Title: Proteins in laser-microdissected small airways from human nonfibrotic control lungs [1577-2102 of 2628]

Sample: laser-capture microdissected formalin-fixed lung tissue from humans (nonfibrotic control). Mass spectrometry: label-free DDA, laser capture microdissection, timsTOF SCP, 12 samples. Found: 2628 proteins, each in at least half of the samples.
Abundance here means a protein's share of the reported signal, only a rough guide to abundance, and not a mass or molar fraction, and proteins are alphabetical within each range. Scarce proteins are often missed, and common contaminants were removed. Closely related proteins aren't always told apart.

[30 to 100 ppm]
symbol	name
ACAD9	Complex I assembly factor ACAD9, mitochondrial
ACOT1	Acyl-coenzyme A thioesterase 1
ACSF2	Medium-chain acyl-CoA ligase ACSF2, mitochondrial
ACSL5	Long-chain-fatty-acid--CoA ligase 5
ACTL6A	Actin-like protein 6A
ACYP1	Acylphosphatase-1
ADH1C	Alcohol dehydrogenase 1C
ADPGK	ADP-dependent glucokinase
ADPRS	ADP-ribosylhydrolase ARH3
AGO1	Protein argonaute-1
AIMP1	Aminoacyl tRNA synthase complex-interacting multifunctional protein 1
AKAP13	A-kinase anchor protein 13
ANXA8L1	Annexin A8-like protein 1
ANXA9	Annexin A9
AP1S1	AP-1 complex subunit sigma-1A
APOA1	Apolipoprotein A-I
APOL2	Apolipoprotein L2
ARF6	ADP-ribosylation factor 6
ARPC1A	Actin-related protein 2/3 complex subunit 1A
ARSA	Arylsulfatase A
ATAD3A	ATPase family AAA domain-containing protein 3A
ATP6V0D1	V-type proton ATPase subunit d 1
BAIAP2	BAR/IMD domain-containing adapter protein 2
BAIAP2L1	BAR/IMD domain-containing adapter protein 2-like 1
BCAS1	Breast carcinoma-amplified sequence 1
BOK	Bcl-2-related ovarian killer protein
BSG	Basigin
BTF3L4	Transcription factor BTF3 homolog 4
C1QBP	Complement component 1 Q subcomponent-binding protein, mitochondrial
C7orf57	Uncharacterized protein C7orf57
CACYBP	Calcyclin-binding protein
CAMSAP3	Calmodulin-regulated spectrin-associated protein 3
CCP110	Centriolar coiled-coil protein of 110 kDa
CD2BP2	CD2 antigen cytoplasmic tail-binding protein 2
CDC37	Hsp90 co-chaperone Cdc37
CDC42BPB	Serine/threonine-protein kinase MRCK beta
CDK5RAP3	CDK5 regulatory subunit-associated protein 3
CEP131	Centrosomal protein of 131 kDa
CEP41	Centrosomal protein of 41 kDa
CHCHD2	Coiled-coil-helix-coiled-coil-helix domain-containing protein 2
CHMP2B	Charged multivesicular body protein 2b
CIB1	Calcium and integrin-binding protein 1
CIMIP2B	Ciliary microtubule inner protein 2B
CLPTM1	Putative lipid scramblase CLPTM1
CLXN	Calaxin
CMAS	N-acylneuraminate cytidylyltransferase
COASY	Bifunctional coenzyme A synthase
COL10A1	Collagen alpha-1(X) chain
COPS3	COP9 signalosome complex subunit 3
COPS5	COP9 signalosome complex subunit 5
COPS7A	COP9 signalosome complex subunit 7a
CORO7	Coronin-7
CPM	Carboxypeptidase M
CPNE1	Copine-1
CRABP2	Cellular retinoic acid-binding protein 2
CSK	Tyrosine-protein kinase CSK
CSNK1A1	Casein kinase I isoform alpha
CSRP1	Cysteine and glycine-rich protein 1
CTBP2	C-terminal-binding protein 2
CTSC	Dipeptidyl peptidase 1
CUL3	Cullin-3
CYBRD1	Plasma membrane ascorbate-dependent reductase CYBRD1
CYP2A6	Cytochrome P450 2A6
CYP51A1	Lanosterol 14-alpha demethylase
DAP	Death-associated protein 1
DAZAP1	DAZ-associated protein 1
DDB2	DNA damage-binding protein 2
DDX42	ATP-dependent RNA helicase DDX42
DERA	Deoxyribose-phosphate aldolase
DGKA	Diacylglycerol kinase alpha
DGLUCY	D-glutamate cyclase, mitochondrial
DHRS7	Dehydrogenase/reductase SDR family member 7
DHX30	ATP-dependent RNA helicase DHX30
DNAAF2	Protein kintoun
DNAI2	Dynein axonemal intermediate chain 2
DNAI4	Dynein axonemal intermediate chain 4
DNAJB11	DnaJ homolog subfamily B member 11
DPM1	Dolichol-phosphate mannosyltransferase subunit 1
DPT	Dermatopontin
DPY30	Protein dpy-30 homolog
DSG2	Desmoglein-2
DUSP14	Dual specificity protein phosphatase 14
DYNC1LI2	Cytoplasmic dynein 1 light intermediate chain 2
DYNC2I1	Cytoplasmic dynein 2 intermediate chain 1
DYNLT4	Dynein light chain Tctex-type 4
ECI2	Enoyl-CoA delta isomerase 2
EDC4	Enhancer of mRNA-decapping protein 4
EEA1	Early endosome antigen 1
EIF2B4	Translation initiation factor eIF2B subunit delta
EIF2B5	Translation initiation factor eIF2B subunit epsilon
EIF3D	Eukaryotic translation initiation factor 3 subunit D
EIF4E	Eukaryotic translation initiation factor 4E
ELAPOR1	Endosome/lysosome-associated apoptosis and autophagy regulator 1
ELOB	Elongin-B
EMC2	ER membrane protein complex subunit 2
EPDR1	Mammalian ependymin-related protein 1
ERMP1	Endoplasmic reticulum metallopeptidase 1
ESYT2	Extended synaptotagmin-2
ETF1	Eukaryotic peptide chain release factor subunit 1
EXOC4	Exocyst complex component 4
EXOSC3	Exosome complex component RRP40
FAF2	FAS-associated factor 2
FAH	Fumarylacetoacetase
FAM83H	Protein FAM83H
FAM98B	Protein FAM98B
FBLN5	Fibulin-5
FBXW9	F-box/WD repeat-containing protein 9
FCGBP	IgGFc-binding protein
FILIP1L	Filamin A-interacting protein 1-like
FIS1	Mitochondrial fission 1 protein
FKBP15	FK506-binding protein 15
FTL	Ferritin light chain
FUCA1	Tissue alpha-L-fucosidase
GAK	Cyclin-G-associated kinase
GET3	ATPase GET3
GIPC1	PDZ domain-containing protein GIPC1
GMPPA	Mannose-1-phosphate guanylyltransferase regulatory subunit alpha
GMPPB	Mannose-1-phosphate guanylyltransferase catalytic subunit beta
GNA14	Guanine nucleotide-binding protein subunit alpha-14
GNS	N-acetylglucosamine-6-sulfatase
GPRC5A	Retinoic acid-induced protein 3
GPX3	Glutathione peroxidase 3
GRB2	Growth factor receptor-bound protein 2
GRSF1	G-rich sequence factor 1
GSPT1	Eukaryotic peptide chain release factor GTP-binding subunit ERF3A
GSTM3	Glutathione S-transferase Mu 3
GYG1	Glycogenin-1
HBG1	Hemoglobin subunit gamma-1
HCFC1	Host cell factor 1
HDGFL2	Hepatoma-derived growth factor-related protein 2
HIGD1A	HIG1 domain family member 1A, mitochondrial
HM13	Signal peptide peptidase
HPX	Hemopexin
HUWE1	E3 ubiquitin-protein ligase HUWE1
IDH3B	Isocitrate dehydrogenase [NAD] subunit beta, mitochondrial
IDH3G	Isocitrate dehydrogenase [NAD] subunit gamma, mitochondrial
IFT122	Intraflagellar transport protein 122 homolog
IFT56	Intraflagellar transport protein 56
IGHA2	Immunoglobulin heavy constant alpha 2
IGHV3-30	Immunoglobulin heavy variable 3-30
IGKV2-28	Immunoglobulin kappa variable 2-28
IGKV3-7	Probable non-functional immunoglobulin kappa variable 3-7
IGKV3D-11	Immunoglobulin kappa variable 3D-11
IK	Protein Red
IKBIP	Inhibitor of nuclear factor kappa-B kinase-interacting protein
IL36G	Interleukin-36 gamma
ILKAP	Integrin-linked kinase-associated serine/threonine phosphatase 2C
INTS3	Integrator complex subunit 3
IPO7	Importin-7
IQUB	IQ motif and ubiquitin-like domain-containing protein
IST1	IST1 homolog
KIF3B	Kinesin-like protein KIF3B
KPNA3	Importin subunit alpha-4
LAMA5	Laminin subunit alpha-5
LAMB2	Laminin subunit beta-2
LAMC1	Laminin subunit gamma-1
LAMP2	Lysosome-associated membrane glycoprotein 2
LEMD2	LEM domain-containing protein 2
LGALS9	Galectin-9
LGALSL	Galectin-related protein
LRRC45	Leucine-rich repeat-containing protein 45
LSM6	U6 snRNA-associated Sm-like protein LSm6
LSS	Lanosterol synthase
MAD1L1	Mitotic spindle assembly checkpoint protein MAD1
MAPRE1	Microtubule-associated protein RP/EB family member 1
MARK2	Serine/threonine-protein kinase MARK2
MCCC1	Methylcrotonoyl-CoA carboxylase subunit alpha, mitochondrial
MCCC2	Methylcrotonoyl-CoA carboxylase beta chain, mitochondrial
MECP2	Methyl-CpG-binding protein 2
MFAP2	Microfibrillar-associated protein 2
MGST3	Glutathione S-transferase 3, mitochondrial
MISP	Mitotic interactor and substrate of PLK1
MMAB	Corrinoid adenosyltransferase MMAB
MMUT	Methylmalonyl-CoA mutase, mitochondrial
MRPL49	Large ribosomal subunit protein mL49
MRPL58	Large ribosomal subunit protein mL62
MTA2	Metastasis-associated protein MTA2
MTPN	Myotrophin
MUCL1	Mucin-like protein 1
NAGA	Alpha-N-acetylgalactosaminidase
NAT14	Probable N-acetyltransferase 14
NCEH1	Neutral cholesterol ester hydrolase 1
NDRG2	Protein NDRG2
NDUFA2	NADH dehydrogenase [ubiquinone] 1 alpha subcomplex subunit 2
NDUFB11	NADH dehydrogenase [ubiquinone] 1 beta subcomplex subunit 11, mitochondrial
NDUFS2	NADH dehydrogenase [ubiquinone] iron-sulfur protein 2, mitochondrial
NEK9	Serine/threonine-protein kinase Nek9
NFIB	Nuclear factor 1 B-type
NHLRC2	NHL repeat-containing protein 2
NIBAN1	Protein Niban 1
NIT1	Deaminated glutathione amidase
NME2	Nucleoside diphosphate kinase B
NPC2	NPC intracellular cholesterol transporter 2
NPHP4	Nephrocystin-4
NSUN2	RNA cytosine C(5)-methyltransferase NSUN2
NUP133	Nuclear pore complex protein Nup133
NUP205	Nuclear pore complex protein Nup205
OARD1	ADP-ribose glycohydrolase OARD1
OGFR	Opioid growth factor receptor
OGN	Mimecan
OXCT1	Succinyl-CoA:3-ketoacid coenzyme A transferase 1, mitochondrial
PAFAH1B1	Platelet-activating factor acetylhydrolase IB subunit beta
PAK2	Serine/threonine-protein kinase PAK 2
PALMD	Palmdelphin
PDCD4	Programmed cell death protein 4
PDE4DIP	Myomegalin
PDHX	Pyruvate dehydrogenase protein X component, mitochondrial
PDLIM4	PDZ and LIM domain protein 4
PDLIM7	PDZ and LIM domain protein 7
PFDN1	Prefoldin subunit 1
PFDN2	Prefoldin subunit 2
PIN1	Peptidyl-prolyl cis-trans isomerase NIMA-interacting 1
PLEKHA5	Pleckstrin homology domain-containing family A member 5
PLPBP	Pyridoxal phosphate homeostasis protein
PLS1	Plastin-1
PMM2	Phosphomannomutase 2
PMVK	Phosphomevalonate kinase
PNPT1	Polyribonucleotide nucleotidyltransferase 1, mitochondrial
POLR2A	DNA-directed RNA polymerase II subunit RPB1
POLR2B	DNA-directed RNA polymerase II subunit RPB2
POLR2E	DNA-directed RNA polymerases I, II, and III subunit RPABC1
POTEI	POTE ankyrin domain family member I
PPP1R12A	Protein phosphatase 1 regulatory subunit 12A
PPP1R7	Protein phosphatase 1 regulatory subunit 7
PPP3CA	Protein phosphatase 3 catalytic subunit alpha
PPP4C	Serine/threonine-protein phosphatase 4 catalytic subunit
PRCP	Lysosomal Pro-X carboxypeptidase
PRKAR1A	cAMP-dependent protein kinase type I-alpha regulatory subunit
PRODH	Proline dehydrogenase 1, mitochondrial
PSMD1	26S proteasome non-ATPase regulatory subunit 1
PSMD4	26S proteasome non-ATPase regulatory subunit 4
PSMD8	26S proteasome non-ATPase regulatory subunit 8
PSPH	Phosphoserine phosphatase
PTPN23	Tyrosine-protein phosphatase non-receptor type 23
PTPN6	Tyrosine-protein phosphatase non-receptor type 6
PUF60	Poly(U)-binding-splicing factor PUF60
PYCR3	Pyrroline-5-carboxylate reductase 3
QPCT	Glutaminyl-peptide cyclotransferase
RAI14	Ankycorbin
RALA	Ras-related protein Ral-A
RALB	Ras-related protein Ral-B
RALGAPA2	Ral GTPase-activating protein subunit alpha-2
RANBP1	Ran-specific GTPase-activating protein
RANBP3	Ran-binding protein 3
RANGAP1	Ran GTPase-activating protein 1
RBBP9	Serine hydrolase RBBP9
REEP6	Receptor expression-enhancing protein 6
RELA	Transcription factor p65
RER1	Protein RER1
ROCK2	Rho-associated protein kinase 2
RPA1	Replication protein A 70 kDa DNA-binding subunit
RPA2	Replication protein A 32 kDa subunit
RPL37A	Large ribosomal subunit protein eL43
RPS12	Small ribosomal subunit protein eS12
RPS17	Small ribosomal subunit protein eS17
RPS24	Small ribosomal subunit protein eS24
RTN3	Reticulon-3
SAFB	Scaffold attachment factor B1
SAMM50	Sorting and assembly machinery component 50 homolog
SBDS	Ribosome maturation protein SBDS
SCAMP3	Secretory carrier-associated membrane protein 3
SCGB2A2	Mammaglobin-A
SDHB	Succinate dehydrogenase [ubiquinone] iron-sulfur subunit, mitochondrial
SEC11A	Signal peptidase complex catalytic subunit SEC11A
SEC23IP	SEC23-interacting protein
SEMA4C	Semaphorin-4C
SEPHS1	Selenide, water dikinase 1
SH3GL1	Endophilin-A2
SIAE	Sialate O-acetylesterase
SIGIRR	Single Ig IL-1-related receptor
SIN3A	Paired amphipathic helix protein Sin3a
SIRT5	NAD-dependent protein deacylase sirtuin-5, mitochondrial
SMARCD1	SWI/SNF-related matrix-associated actin-dependent regulator of chromatin subfamily D member 1
SMPD2	Sphingomyelin phosphodiesterase 2
SNAPIN	SNARE-associated protein Snapin
SNRPA1	U2 small nuclear ribonucleoprotein A'
SNX18	Sorting nexin-18
SNX27	Sorting nexin-27
SNX5	Sorting nexin-5
SPAG1	Sperm-associated antigen 1
SPAG8	Sperm-associated antigen 8
SPINK5	Serine protease inhibitor Kazal-type 5
SPTLC1	Serine palmitoyltransferase 1
SRC	Proto-oncogene tyrosine-protein kinase Src
SRP68	Signal recognition particle subunit SRP68
SRSF10	Serine/arginine-rich splicing factor 10
STAU1	Double-stranded RNA-binding protein Staufen homolog 1
STUB1	E3 ubiquitin-protein ligase CHIP
SUCLG1	Succinate--CoA ligase [ADP/GDP-forming] subunit alpha, mitochondrial
SUMO1	Small ubiquitin-related modifier 1
SUPT5H	Transcription elongation factor SPT5
SYNGR2	Synaptogyrin-2
TAX1BP3	Tax1-binding protein 3
TCEA1	Transcription elongation factor A protein 1
TGFBI	Transforming growth factor-beta-induced protein ig-h3
THYN1	Thymocyte nuclear protein 1
TMC4	Voltage-gated chloride channel TMC4
TMC5	Transmembrane channel-like protein 5
TMTC3	Protein O-mannosyl-transferase TMTC3
TNPO1	Transportin-1
TOP1	DNA topoisomerase 1
TPD52L2	Tumor protein D54
TPT1	Translationally-controlled tumor protein
TRMT112	Multifunctional methyltransferase subunit TRM112-like protein
TUBB6	Tubulin beta-6 chain
TXNDC12	Thioredoxin domain-containing protein 12
UBAP2L	Ubiquitin-associated protein 2-like
UBQLN4	Ubiquilin-4
UCHL3	Ubiquitin carboxyl-terminal hydrolase isozyme L3
UNC119B	Protein unc-119 homolog B
VAMP2	Vesicle-associated membrane protein 2
VAPB	Vesicle-associated membrane protein-associated protein B/C
VBP1	Prefoldin subunit 3
VPS18	Vacuolar protein sorting-associated protein 18 homolog
VPS33A	Vacuolar protein sorting-associated protein 33A
VPS4B	Vacuolar protein sorting-associated protein 4B
VTI1B	Vesicle transport through interaction with t-SNAREs homolog 1B
WDR19	WD repeat-containing protein 19
WDR54	WD repeat-containing protein 54
YARS1	Tyrosine--tRNA ligase, cytoplasmic
YIF1A	Protein YIF1A
YOD1	Ubiquitin thioesterase OTU1
ZFR	Zinc finger RNA-binding protein
ZG16B	Pancreatic adenocarcinoma up-regulated factor
ZNF185	Zinc finger protein 185
ZNF326	DBIRD complex subunit ZNF326

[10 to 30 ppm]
symbol	description
ADAM10	Disintegrin and metalloproteinase domain-containing protein 10
ADH7	All-trans-retinol dehydrogenase [NAD(+)] ADH7
ADIRF	Adipogenesis regulatory factor
ADRM1	Proteasomal ubiquitin receptor ADRM1
AGER	Advanced glycosylation end product-specific receptor
AGPS	Alkyldihydroxyacetonephosphate synthase, peroxisomal
AIP	AH receptor-interacting protein
ALOX5	Polyunsaturated fatty acid 5-lipoxygenase
AMPD3	AMP deaminase 3
AP2S1	AP-2 complex subunit sigma
APOE	Apolipoprotein E
ARFGAP2	ADP-ribosylation factor GTPase-activating protein 2
ARFIP2	Arfaptin-2
ARSD	Arylsulfatase D
ASPH	Aspartyl/asparaginyl beta-hydroxylase
ATP5PF	ATP synthase peripheral stalk subunit F6, mitochondrial
ATP6V1H	V-type proton ATPase subunit H
ATXN10	Ataxin-10
C9	Complement component C9
CBX8	Chromobox protein homolog 8
CBY1	Protein chibby homolog 1
CC2D1A	Coiled-coil and C2 domain-containing protein 1A
CCDC39	Coiled-coil domain-containing protein 39
CCDC47	PAT complex subunit CCDC47
CD44	CD44 antigen
CD63	CD63 antigen
CDC16	Cell division cycle protein 16 homolog
CELSR1	Cadherin EGF LAG seven-pass G-type receptor 1
CFAP157	Cilia- and flagella-associated protein 157
CFAP206	Cilia- and flagella-associated protein 206
CFH	Complement factor H
CHCHD6	MICOS complex subunit MIC25
CHMP1A	Charged multivesicular body protein 1a
CHMP4A	Charged multivesicular body protein 4a
CLMN	Calmin
COL5A3	Collagen alpha-3(V) chain
CPE	Carboxypeptidase E
CUTA	Protein CutA
DCPS	m7GpppX diphosphatase
DERPC	Decreased expression in renal and prostate cancer protein
DFFA	DNA fragmentation factor subunit alpha
DNAAF1	Dynein axonemal assembly factor 1
DNAH12	Dynein axonemal heavy chain 12
DUOX1	Dual oxidase 1
DYNLL1	Dynein light chain 1, cytoplasmic
ECPAS	Proteasome adapter and scaffold protein ECM29
EEF1E1	Eukaryotic translation elongation factor 1 epsilon-1
EIF2S2	Eukaryotic translation initiation factor 2 subunit 2
EIF3G	Eukaryotic translation initiation factor 3 subunit G
ELANE	Neutrophil elastase
ELMOD2	ELMO domain-containing protein 2
ELOC	Elongin-C
EMC1	ER membrane protein complex subunit 1
EMC8	ER membrane protein complex subunit 8
EPB41L3	Band 4.1-like protein 3
EPM2AIP1	EPM2A-interacting protein 1
EPX	Eosinophil peroxidase
ERO1A	ERO1-like protein alpha
ETFDH	Electron transfer flavoprotein-ubiquinone oxidoreductase, mitochondrial
FAU	Ubiquitin-like FUBI-ribosomal protein eS30 fusion protein
FHL1	Four and a half LIM domains protein 1
FKBP3	Peptidyl-prolyl cis-trans isomerase FKBP3
FN3KRP	Ketosamine-3-kinase
G3BP2	Ras GTPase-activating protein-binding protein 2
GALNT2	Polypeptide N-acetylgalactosaminyltransferase 2
GALNT7	N-acetylgalactosaminyltransferase 7
GLYR1	Cytokine-like nuclear factor N-PAC
GNAQ	Guanine nucleotide-binding protein G(q) subunit alpha
GOLM1	Golgi membrane protein 1
GPLD1	Phosphatidylinositol-glycan-specific phospholipase D
GSTM1	Glutathione S-transferase Mu 1
GTF2F2	General transcription factor IIF subunit 2
H6PD	GDH/6PGL endoplasmic bifunctional protein
HDDC2	5'-deoxynucleotidase HDDC2
HINT3	Adenosine 5'-monophosphoramidase HINT3
HMGN5	High mobility group nucleosome-binding domain-containing protein 5
HTRA2	Serine protease HTRA2, mitochondrial
IGKV1-5	Immunoglobulin kappa variable 1-5
IGLV1-47	Immunoglobulin lambda variable 1-47
ISYNA1	Inositol-3-phosphate synthase 1
ITIH1	Inter-alpha-trypsin inhibitor heavy chain H1
ITPRID2	Protein ITPRID2
KIF19	Kinesin-like protein KIF19
KIF2A	Kinesin-like protein KIF2A
KLK10	Kallikrein-10
KLK5	Kallikrein-5
KYAT3	Kynurenine--oxoglutarate transaminase 3
LSM8	U6 snRNA-associated Sm-like protein LSm8
MAP7	Ensconsin
MRE11	Double-strand break repair protein MRE11
MRPL12	Large ribosomal subunit protein bL12m
MTARC2	Mitochondrial amidoxime reducing component 2
MTOR	Serine/threonine-protein kinase mTOR
NAP1L1	Nucleosome assembly protein 1-like 1
NDUFB5	NADH dehydrogenase [ubiquinone] 1 beta subcomplex subunit 5, mitochondrial
NDUFB7	NADH dehydrogenase [ubiquinone] 1 beta subcomplex subunit 7
NDUFS3	NADH dehydrogenase [ubiquinone] iron-sulfur protein 3, mitochondrial
NEDD8	Ubiquitin-like protein NEDD8
NOP58	Nucleolar protein 58
NUBPL	Iron-sulfur cluster transfer protein NUBPL
NUDT14	Uridine diphosphate glucose pyrophosphatase NUDT14
NUP155	Nuclear pore complex protein Nup155
NUP54	Nucleoporin p54
NUP85	Nuclear pore complex protein Nup85
OPLAH	5-oxoprolinase
ORM1	Alpha-1-acid glycoprotein 1
PABPC4	Polyadenylate-binding protein 4
PBLD	Phenazine biosynthesis-like domain-containing protein
PEA15	Astrocytic phosphoprotein PEA-15
PFKFB2	6-phosphofructo-2-kinase/fructose-2,6-bisphosphatase 2
PGAM5	Serine/threonine-protein phosphatase PGAM5, mitochondrial
PHIP	PH-interacting protein
PIERCE1	Piercer of microtubule wall 1 protein
PIGT	GPI-anchor transamidase component PIGT
PIP4K2C	Phosphatidylinositol 5-phosphate 4-kinase type-2 gamma
PITPNA	Phosphatidylinositol transfer protein alpha isoform
PLLP	Plasmolipin
PLPP2	Phospholipid phosphatase 2
PPCS	Phosphopantothenate--cysteine ligase
PPIL4	Peptidyl-prolyl cis-trans isomerase-like 4
PPM1A	Protein phosphatase 1A
PPP1CA	Serine/threonine-protein phosphatase PP1-alpha catalytic subunit
PRPF31	U4/U6 small nuclear ribonucleoprotein Prp31
PRPS2	Ribose-phosphate pyrophosphokinase 2
PSAPL1	Proactivator polypeptide-like 1
PSMB10	Proteasome subunit beta type-10
PSMB7	Proteasome subunit beta type-7
PSMD7	26S proteasome non-ATPase regulatory subunit 7
PTER	N-acetyltaurine hydrolase
PTPA	Serine/threonine-protein phosphatase 2A activator
PTPN11	Tyrosine-protein phosphatase non-receptor type 11
PUDP	Pseudouridine-5'-phosphatase
PYCARD	Apoptosis-associated speck-like protein containing a CARD
RAB27A	Ras-related protein Rab-27A
RAB6B	Ras-related protein Rab-6B
RAVER1	Ribonucleoprotein PTB-binding 1
RBKS	Ribokinase
RBM10	RNA-binding protein 10
RBM22	Pre-mRNA-splicing factor RBM22
RBM47	RNA-binding protein 47
RBM7	RNA-binding protein 7
RFX2	DNA-binding protein RFX2
RNASE3	Eosinophil cationic protein
RPS7	Small ribosomal subunit protein eS7
RRAS	Ras-related protein R-Ras
RSRC2	Arginine/serine-rich coiled-coil protein 2
RTRAF	RNA transcription, translation and transport factor protein
SARS1	Serine--tRNA ligase, cytoplasmic
SCRN2	Secernin-2
SDC4	Syndecan-4
SERPINF1	Pigment epithelium-derived factor
SF3A2	Splicing factor 3A subunit 2
SGPL1	Sphingosine-1-phosphate lyase 1
SH3GLB1	Endophilin-B1
SHTN1	Shootin-1
SLC25A10	Mitochondrial dicarboxylate carrier
SLC25A6	ADP/ATP translocase 3
SLC44A4	Choline transporter-like protein 4
SMPD3	Sphingomyelin phosphodiesterase 3
SNAP29	Synaptosomal-associated protein 29
SNRPGP15	Putative small nuclear ribonucleoprotein G-like protein 15
SNW1	SNW domain-containing protein 1
SNX12	Sorting nexin-12
SOD3	Extracellular superoxide dismutase [Cu-Zn]
SRP54	Signal recognition particle subunit SRP54
SRPRA	Signal recognition particle receptor subunit alpha
SSRP1	FACT complex subunit SSRP1
STIM1	Stromal interaction molecule 1
STX12	Syntaxin-12
SUGP2	SURP and G-patch domain-containing protein 2
SWAP70	Switch-associated protein 70
SYVN1	E3 ubiquitin-protein ligase synoviolin
THEM6	Protein THEM6
TIMM50	Mitochondrial import inner membrane translocase subunit TIM50
TIMM8B	Mitochondrial import inner membrane translocase subunit Tim8 B
TIMP3	Metalloproteinase inhibitor 3
TMED2	Transmembrane emp24 domain-containing protein 2
TMED3	Transmembrane emp24 domain-containing protein 3
TMED7	Transmembrane emp24 domain-containing protein 7
TMEM30B	Cell cycle control protein 50B
TMEM33	Transmembrane protein 33
TMEM67	Meckelin
TOM1	Target of Myb1 membrane trafficking protein
TPM1	Tropomyosin alpha-1 chain
TRADD	Tumor necrosis factor receptor type 1-associated DEATH domain protein
TRIM22	E3 ubiquitin-protein ligase TRIM22
TSN	Translin
TXNDC17	Thioredoxin domain-containing protein 17
U2AF2	Splicing factor U2AF 65 kDa subunit
UBXN4	UBX domain-containing protein 4
UFM1	Ubiquitin-fold modifier 1
UNC45A	Protein unc-45 homolog A
USP39	Ubiquitin carboxyl-terminal hydrolase 39
VILL	Villin-like protein
WASF2	Actin-binding protein WASF2
WDR38	WD repeat-containing protein 38
WDR5	WD repeat-containing protein 5
ZMPSTE24	CAAX prenyl protease 1 homolog
ZRANB2	Zinc finger Ran-binding domain-containing protein 2
ZYX	Zyxin